Pre-mRNA-processing factor 19 homolog 1 (PRP19A) in Arabidopsis thaliana

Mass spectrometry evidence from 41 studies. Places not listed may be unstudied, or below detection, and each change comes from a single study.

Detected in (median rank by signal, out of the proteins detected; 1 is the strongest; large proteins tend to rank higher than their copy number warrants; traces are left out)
* mature pollen  no. 830 of 3700 (1 study)
* seed  no. 1800 of 7800 (1 study)
* cell suspension culture  no. 1600 of 4800 (1 study)
* root  no. 1900 of 6600 (5 studies, 1400 to 2400)
* cultured cells  no. 1400 of 3500 (3 studies, 1400 to 1800)
* leaf  no. 1700 of 3200 (4 studies, 1100 to 2100)
* seedling  no. 2400 of 5200 (10 studies, middle half 2200 to 2600)
* whole plant  no. 2300 of 4500 (4 studies, 1900 to 3000)
* shoot  no. 2700 of 6000 (3 studies, 2200 to 2800)

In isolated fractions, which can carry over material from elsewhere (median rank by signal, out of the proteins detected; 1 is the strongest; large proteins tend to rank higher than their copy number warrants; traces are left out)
* leaf nuclei, nuclear extract  no. 100 of 1600 (1 study)
* inflorescence, nuclei-enriched extract  no. 310 of 3200 (1 study)
* leaf, cell wall  no. 580 of 2300 (1 study)
* root, plasma membrane  no. 880 of 4800 (1 study)
* cultured cells, clathrin-coated vesicles  no. 990 of 3400 (1 study)

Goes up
* rosette leaves of Arabidopsis thaliana Col-0 plants | combined high light and chilling stress (72 h) vs control conditions, in Col-0 | 1.6x (n=3)
* leaves of 28-day-old Arabidopsis thaliana plants | pNHP2 line vs wild type | 1.8x (n=3)

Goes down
* Arabidopsis thaliana Col-0 plants | nitrogen starvation vs control with nitrogen | 1.5x (n=4)
* Arabidopsis thaliana plants | nitrogen starvation vs control with nitrogen, in atg7 knockout | 2.5x (n=4)

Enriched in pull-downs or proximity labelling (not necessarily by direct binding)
* streptavidin pull-downs from roots of Arabidopsis thaliana seedlings fed biotin | CASP1-TurboID vs plasma membrane TurboID (SYP122) | quantified only in CASP1-TurboID (n=3)
* streptavidin pull-downs from biotin-treated 7-day-old Arabidopsis thaliana seedlings | GBPL3-TurboID-3HA pull-down vs wild-type control pull-down | 2x (n=2)
* formaldehyde-crosslinked seedlings of Arabidopsis thaliana, snRNA pull-downs with biotinylated antisense oligonucleotides | U1 snRNA pull-down vs lacZ control oligonucleotide | quantified only in U1 snRNA (n=3)
* streptavidin pull-downs from 10-day-old Arabidopsis thaliana seedlings | ACINUS-TurboID vs TurboID-YFP control | 15x (n=3)
* streptavidin pull-downs from 10-day-old Arabidopsis thaliana seedlings | SR45-TurboID vs TurboID-YFP control | 13x (n=3)
* anti-GFP pull-downs from total extracts of 10-day-old Arabidopsis thaliana seedlings | ACINUS-VENUS-TurboID pull-down vs YFP-TurboID control pull-down | quantified only in ACINUS bait (n=3)
* streptavidin pull-downs from biotin-treated Arabidopsis thaliana seedlings expressing TurboID fusions | RSB-TurboID pull-down vs YFP-TurboID control | 4.4x (n=3)

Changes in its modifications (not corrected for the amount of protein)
* K466 ubiquitination (K-ε-GG) (Q94BR4): 10-day-old Arabidopsis thaliana seedlings | dexamethasone (10 µM, 6 h, VND7 induction) vs mock, in VND7-VP16-GR line | 2.7x lower (n=4)